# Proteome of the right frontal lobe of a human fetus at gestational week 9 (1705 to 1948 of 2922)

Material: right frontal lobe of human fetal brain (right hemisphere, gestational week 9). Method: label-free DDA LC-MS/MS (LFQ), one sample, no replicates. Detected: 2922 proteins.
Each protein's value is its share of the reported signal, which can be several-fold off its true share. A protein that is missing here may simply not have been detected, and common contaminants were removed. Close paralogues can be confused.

- STAU1 (Double-stranded RNA-binding protein Staufen homolog 1)	75 ppm
- HMGN5 (High mobility group nucleosome-binding domain-containing protein 5)	75 ppm
- AGFG1 (Arf-GAP domain and FG repeat-containing protein 1)	75 ppm
- ADSL (Adenylosuccinate lyase)	75 ppm
- IARS2 (Isoleucine--tRNA ligase, mitochondrial)	75 ppm
- ATL1 (Atlastin-1)	75 ppm
- FAM171A2 (Protein FAM171A2)	75 ppm
- CCDC6 (Coiled-coil domain-containing protein 6)	75 ppm
- DTYMK (Thymidylate kinase)	74 ppm
- CYCS (Cytochrome c)	74 ppm
- PDS5A (Sister chromatid cohesion protein PDS5 homolog A)	74 ppm
- ANK2 (Ankyrin-2)	74 ppm
- KBTBD11 (Kelch repeat and BTB domain-containing protein 11)	74 ppm
- AQR (RNA helicase aquarius)	74 ppm
- LONP1 (Lon protease homolog, mitochondrial)	74 ppm
- ERO1A (ERO1-like protein alpha)	74 ppm
- BZW2 (eIF5-mimic protein 1)	74 ppm
- IRF2BPL (Probable E3 ubiquitin-protein ligase IRF2BPL)	74 ppm
- KLC2 (Kinesin light chain 2)	74 ppm
- VPS25 (Vacuolar protein-sorting-associated protein 25)	74 ppm
- EPB41L1 (Band 4.1-like protein 1)	73 ppm
- KDM3B (Lysine-specific demethylase 3B)	73 ppm
- TNPO2 (Transportin-2)	73 ppm
- TOM1 (Target of Myb1 membrane trafficking protein)	73 ppm
- MTA1 (Metastasis-associated protein MTA1)	73 ppm
- HSDL1 (Inactive hydroxysteroid dehydrogenase-like protein 1)	73 ppm
- NDUFB9 (NADH dehydrogenase [ubiquinone] 1 beta subcomplex subunit 9)	73 ppm
- PDS5B (Sister chromatid cohesion protein PDS5 homolog B)	73 ppm
- POLR2M (DNA-directed RNA polymerase II subunit GRINL1A, isoforms 4/5)	73 ppm
- B2M (Beta-2-microglobulin)	73 ppm
- NHP2 (H/ACA ribonucleoprotein complex subunit 2)	73 ppm
- PELP1 (Proline-, glutamic acid- and leucine-rich protein 1)	73 ppm
- LNPK (Endoplasmic reticulum junction formation protein lunapark)	73 ppm
- WDR18 (WD repeat-containing protein 18)	73 ppm
- ISOC1 (Isochorismatase domain-containing protein 1)	73 ppm
- PDXP (Chronophin)	73 ppm
- RHOG (Rho-related GTP-binding protein RhoG)	72 ppm
- TOP2A (DNA topoisomerase 2-alpha)	72 ppm
- AK2 (Adenylate kinase 2, mitochondrial)	72 ppm
- COPS5 (COP9 signalosome complex subunit 5)	72 ppm
- NDUFA8 (NADH dehydrogenase [ubiquinone] 1 alpha subcomplex subunit 8)	72 ppm
- PPIH (Peptidyl-prolyl cis-trans isomerase H)	72 ppm
- PRPF4 (U4/U6 small nuclear ribonucleoprotein Prp4)	72 ppm
- DERA (Deoxyribose-phosphate aldolase)	72 ppm
- CYFIP2 (Cytoplasmic FMR1-interacting protein 2)	72 ppm
- SRR (Serine racemase)	72 ppm
- SPIN1 (Spindlin-1)	72 ppm
- SOX5 (Transcription factor SOX-5)	72 ppm
- TIAL1 (Nucleolysin TIAR)	72 ppm
- FAM98A (Protein FAM98A)	71 ppm
- EXOSC6 (Exosome complex component MTR3)	71 ppm
- HSPA13 (Heat shock 70 kDa protein 13)	71 ppm
- MARS1 (Methionine--tRNA ligase, cytoplasmic)	71 ppm
- MBP (Myelin basic protein)	71 ppm
- HIP1 (Huntingtin-interacting protein 1)	71 ppm
- WTAP (Pre-mRNA-splicing regulator WTAP)	71 ppm
- AGAP1 (Arf-GAP with GTPase, ANK repeat and PH domain-containing protein 1)	71 ppm
- RNMT (mRNA cap guanine-N(7) methyltransferase)	71 ppm
- ACTR10 (Actin-related protein 10)	71 ppm
- GCN1 (Stalled ribosome sensor GCN1)	70 ppm
- NCK1 (SH2/SH3 adapter protein NCK1)	70 ppm
- POLE3 (DNA polymerase epsilon subunit 3)	70 ppm
- ATG4B (Cysteine protease ATG4B)	70 ppm
- PLS3 (Plastin-3)	70 ppm
- ATP6V0D1 (V-type proton ATPase subunit d 1)	70 ppm
- MAPK3 (Mitogen-activated protein kinase 3)	70 ppm
- AGRN (Agrin)	70 ppm
- POLA1 (DNA polymerase alpha catalytic subunit)	70 ppm
- TCERG1 (Transcription elongation regulator 1)	70 ppm
- NDUFAF2 (NADH dehydrogenase [ubiquinone] 1 alpha subcomplex assembly factor 2)	70 ppm
- IFT25 (Intraflagellar transport protein 25 homolog)	70 ppm
- TIMM23/TIMM23B (Mitochondrial import inner membrane translocase subunit Tim23)	70 ppm
- NUP214 (Nuclear pore complex protein Nup214)	70 ppm
- GOLM1 (Golgi membrane protein 1)	70 ppm
- NFIX (Nuclear factor 1 X-type)	70 ppm
- TMED10 (Transmembrane emp24 domain-containing protein 10)	70 ppm
- IDH3A (Isocitrate dehydrogenase [NAD] subunit alpha, mitochondrial)	70 ppm
- PPP1R7 (Protein phosphatase 1 regulatory subunit 7)	70 ppm
- OCIAD1 (OCIA domain-containing protein 1)	70 ppm
- SLC25A22 (Mitochondrial glutamate carrier 1)	70 ppm
- GC (Vitamin D-binding protein)	70 ppm
- TCF4 (Transcription factor 4)	69 ppm
- GLRX5 (Glutaredoxin-related protein 5, mitochondrial)	69 ppm
- LAMTOR5 (Ragulator complex protein LAMTOR5)	69 ppm
- ADK (Adenosine kinase)	69 ppm
- TUBGCP3 (Gamma-tubulin complex component 3)	69 ppm
- STAG2 (Cohesin subunit SA-2)	69 ppm
- TERF2 (Telomeric repeat-binding factor 2)	69 ppm
- UBE2R2 (Ubiquitin-conjugating enzyme E2 R2)	69 ppm
- SUMO1/SUMO1P1 (Small ubiquitin-related modifier 1)	69 ppm
- POFUT1 (GDP-fucose protein O-fucosyltransferase 1)	69 ppm
- ABAT (4-aminobutyrate aminotransferase, mitochondrial)	69 ppm
- FARP1 (FERM, ARHGEF and pleckstrin domain-containing protein 1)	69 ppm
- CEP97 (Centrosomal protein of 97 kDa)	69 ppm
- OSBPL8 (Oxysterol-binding protein-related protein 8)	69 ppm
- EIF2AK2 (Interferon-induced, double-stranded RNA-activated protein kinase)	69 ppm
- LIMA1 (LIM domain and actin-binding protein 1)	69 ppm
- POLD3 (DNA polymerase delta subunit 3)	69 ppm
- ANXA7 (Annexin A7)	68 ppm
- STT3B (Dolichyl-diphosphooligosaccharide--protein glycosyltransferase subunit STT3B)	68 ppm
- MAP2K2 (Dual specificity mitogen-activated protein kinase kinase 2)	68 ppm
- POLR2C (DNA-directed RNA polymerase II subunit RPB3)	68 ppm
- NTPCR (Cancer-related nucleoside-triphosphatase)	68 ppm
- RPLP1 (Large ribosomal subunit protein P1)	68 ppm
- MYO18A (Unconventional myosin-XVIIIa)	68 ppm
- NSDHL (Sterol-4-alpha-carboxylate 3-dehydrogenase, decarboxylating)	68 ppm
- SCARB2 (Lysosome membrane protein 2)	68 ppm
- RELA (Transcription factor p65)	68 ppm
- STAM (Signal transducing adapter molecule 1)	68 ppm
- FYTTD1 (UAP56-interacting factor)	68 ppm
- TBC1D24 (TBC1 domain family member 24)	68 ppm
- RNF2 (E3 ubiquitin-protein ligase RING2)	68 ppm
- NFYC (Nuclear transcription factor Y subunit gamma)	68 ppm
- RBM4B (RNA-binding protein 4B)	68 ppm
- CHAMP1 (Chromosome alignment-maintaining phosphoprotein 1)	68 ppm
- PPP1R9B (Neurabin-2)	68 ppm
- RAP2B (Ras-related protein Rap-2b)	67 ppm
- HEBP1 (Heme-binding protein 1)	67 ppm
- GJA1 (Gap junction alpha-1 protein)	67 ppm
- MYO1B (Unconventional myosin-Ib)	67 ppm
- LARP1 (La-related protein 1)	67 ppm
- MEX3A (RNA-binding protein MEX3A)	67 ppm
- NCBP2 (Nuclear cap-binding protein subunit 2)	67 ppm
- NAPB (Beta-soluble NSF attachment protein)	67 ppm
- STT3A (Dolichyl-diphosphooligosaccharide--protein glycosyltransferase subunit STT3A)	67 ppm
- PBDC1 (Protein PBDC1)	67 ppm
- RPE (Ribulose-phosphate 3-epimerase)	67 ppm
- ARFGAP1 (ADP-ribosylation factor GTPase-activating protein 1)	67 ppm
- RAI14 (Ankycorbin)	67 ppm
- PRMT5 (Protein arginine N-methyltransferase 5)	67 ppm
- CORO2B (Coronin-2B)	67 ppm
- GSR (Glutathione reductase, mitochondrial)	67 ppm
- CWC15 (Spliceosome-associated protein CWC15 homolog)	66 ppm
- SEH1L (Nucleoporin SEH1)	66 ppm
- ZNF462 (Zinc finger protein 462)	66 ppm
- AP1S1 (AP-1 complex subunit sigma-1A)	66 ppm
- PSMD8 (26S proteasome non-ATPase regulatory subunit 8)	66 ppm
- PPM1B (Protein phosphatase 1B)	66 ppm
- SRRM1 (Serine/arginine repetitive matrix protein 1)	66 ppm
- ASMTL (Probable bifunctional dTTP/UTP pyrophosphatase/methyltransferase protein)	66 ppm
- APOO (MICOS complex subunit MIC26)	66 ppm
- VPS4A (Vacuolar protein sorting-associated protein 4A)	66 ppm
- PLD3 (5'-3' exonuclease PLD3)	66 ppm
- SUN2 (SUN domain-containing protein 2)	66 ppm
- CCDC50 (Coiled-coil domain-containing protein 50)	66 ppm
- RAD50 (DNA repair protein RAD50)	66 ppm
- KIF15 (Kinesin-like protein KIF15)	66 ppm
- TM9SF2 (Transmembrane 9 superfamily member 2)	65 ppm
- NAA10 (N-alpha-acetyltransferase 10)	65 ppm
- PITHD1 (PITH domain-containing protein 1)	65 ppm
- PUM1 (Pumilio homolog 1)	65 ppm
- SPCS1 (Signal peptidase complex subunit 1)	65 ppm
- TRIM24 (Transcription intermediary factor 1-alpha)	65 ppm
- IWS1 (Protein IWS1 homolog)	65 ppm
- CUL2 (Cullin-2)	65 ppm
- MAGI1 (Membrane-associated guanylate kinase, WW and PDZ domain-containing protein 1)	65 ppm
- RRP1B (Ribosomal RNA processing protein 1 homolog B)	65 ppm
- FXYD6 (FXYD domain-containing ion transport regulator 6)	65 ppm
- COPS2 (COP9 signalosome complex subunit 2)	65 ppm
- PGM3 (Phosphoacetylglucosamine mutase)	65 ppm
- WBP11 (WW domain-binding protein 11)	65 ppm
- TLE3 (Transducin-like enhancer protein 3)	65 ppm
- CIAO1 (Probable cytosolic iron-sulfur protein assembly protein CIAO1)	65 ppm
- GFPT1 (Glutamine--fructose-6-phosphate aminotransferase [isomerizing] 1)	65 ppm
- CYC1 (Cytochrome c1, heme protein, mitochondrial)	65 ppm
- GTF3C5 (General transcription factor 3C polypeptide 5)	64 ppm
- GRB2 (Growth factor receptor-bound protein 2)	64 ppm
- BLVRA (Biliverdin reductase A)	64 ppm
- LAMTOR1 (Ragulator complex protein LAMTOR1)	64 ppm
- OGT (UDP-N-acetylglucosamine--peptide N-acetylglucosaminyltransferase 110 kDa subunit)	64 ppm
- RABGAP1 (Rab GTPase-activating protein 1)	64 ppm
- SCCPDH (Saccharopine dehydrogenase-like oxidoreductase)	64 ppm
- TMEFF1 (Tomoregulin-1)	64 ppm
- MAP2K6 (Dual specificity mitogen-activated protein kinase kinase 6)	64 ppm
- PLPBP (Pyridoxal phosphate homeostasis protein)	64 ppm
- LEMD2 (LEM domain-containing protein 2)	64 ppm
- POR (NADPH--cytochrome P450 reductase)	64 ppm
- APPL1 (DCC-interacting protein 13-alpha)	64 ppm
- RAB3GAP2 (Rab3 GTPase-activating protein non-catalytic subunit)	64 ppm
- OGN (Mimecan)	64 ppm
- MT-ND5 (NADH-ubiquinone oxidoreductase chain 5)	64 ppm
- BCL11A (BCL11 transcription factor A)	63 ppm
- MAP2K1 (Dual specificity mitogen-activated protein kinase kinase 1)	63 ppm
- ITGAV (Integrin alpha-V)	63 ppm
- IVD (Isovaleryl-CoA dehydrogenase, mitochondrial)	63 ppm
- NDUFV1 (NADH dehydrogenase [ubiquinone] flavoprotein 1, mitochondrial)	63 ppm
- AHSP (Alpha-hemoglobin-stabilizing protein)	63 ppm
- RPL15 (Large ribosomal subunit protein eL15)	63 ppm
- ATRX (Transcriptional regulator ATRX)	63 ppm
- TMED7 (Transmembrane emp24 domain-containing protein 7)	63 ppm
- SGPL1 (Sphingosine-1-phosphate lyase 1)	63 ppm
- ARFGAP2 (ADP-ribosylation factor GTPase-activating protein 2)	63 ppm
- TNKS1BP1 (182 kDa tankyrase-1-binding protein)	63 ppm
- NXF1 (Nuclear RNA export factor 1)	63 ppm
- ZNF609 (Zinc finger protein 609)	63 ppm
- ERGIC1 (Endoplasmic reticulum-Golgi intermediate compartment protein 1)	63 ppm
- CPSF3 (Cleavage and polyadenylation specificity factor subunit 3)	63 ppm
- CSNK2A2 (Casein kinase II subunit alpha')	63 ppm
- CORO7 (Coronin-7)	63 ppm
- ZCCHC3 (Zinc finger CCHC domain-containing protein 3)	62 ppm
- NADK2 (NAD kinase 2, mitochondrial)	62 ppm
- ABCD3 (ATP-binding cassette sub-family D member 3)	62 ppm
- ENOPH1 (Enolase-phosphatase E1)	62 ppm
- FKBP10 (Peptidyl-prolyl cis-trans isomerase FKBP10)	62 ppm
- AP3D1 (AP-3 complex subunit delta-1)	62 ppm
- PSMD7 (26S proteasome non-ATPase regulatory subunit 7)	62 ppm
- NUP155 (Nuclear pore complex protein Nup155)	62 ppm
- TCOF1 (Treacle protein)	62 ppm
- NUP88 (Nuclear pore complex protein Nup88)	62 ppm
- PPP1R8 (Nuclear inhibitor of protein phosphatase 1)	62 ppm
- SSR1 (Translocon-associated protein subunit alpha)	62 ppm
- ACSL3 (Fatty acid CoA ligase Acsl3)	61 ppm
- ATP2B1 (Plasma membrane calcium-transporting ATPase 1)	61 ppm
- RAB3D (Ras-related protein Rab-3D)	61 ppm
- MTX2 (Metaxin-2)	61 ppm
- SLC35F1 (Solute carrier family 35 member F1)	61 ppm
- PPIF (Peptidyl-prolyl cis-trans isomerase F, mitochondrial)	61 ppm
- GSK3A (Glycogen synthase kinase-3 alpha)	61 ppm
- PMPCB (Mitochondrial-processing peptidase subunit beta)	61 ppm
- SMAD4 (Mothers against decapentaplegic homolog 4)	61 ppm
- RBM17 (Splicing factor 45)	61 ppm
- VAC14 (Protein VAC14 homolog)	61 ppm
- PRPSAP1 (Phosphoribosyl pyrophosphate synthase-associated protein 1)	61 ppm
- SNX27 (Sorting nexin-27)	61 ppm
- DOCK7 (Dedicator of cytokinesis protein 7)	61 ppm
- CNTFR (Ciliary neurotrophic factor receptor subunit alpha)	61 ppm
- EXOC2 (Exocyst complex component 2)	61 ppm
- PABPC4 (Polyadenylate-binding protein 4)	61 ppm
- AP2S1 (AP-2 complex subunit sigma)	61 ppm
- PICALM (Phosphatidylinositol-binding clathrin assembly protein)	61 ppm
- MRE11 (Double-strand break repair protein MRE11)	61 ppm
- NAPG (Gamma-soluble NSF attachment protein)	61 ppm
- TMX1 (Thioredoxin-related transmembrane protein 1)	61 ppm
- SNAP25 (Synaptosomal-associated protein 25)	61 ppm
- UAP1 (UDP-N-acetylhexosamine pyrophosphorylase)	60 ppm
- MBD3 (Methyl-CpG-binding domain protein 3)	60 ppm
- EFHD2 (EF-hand domain-containing protein D2)	60 ppm
- CLASP1 (CLIP-associating protein 1)	60 ppm
- LPCAT1 (Lysophosphatidylcholine acyltransferase 1)	60 ppm
- XRCC1 (DNA repair protein XRCC1)	60 ppm
- CADM3 (Cell adhesion molecule 3)	60 ppm
- RPL38 (Large ribosomal subunit protein eL38)	60 ppm
- NUP205 (Nuclear pore complex protein Nup205)	60 ppm
- MDC1 (Mediator of DNA damage checkpoint protein 1)	60 ppm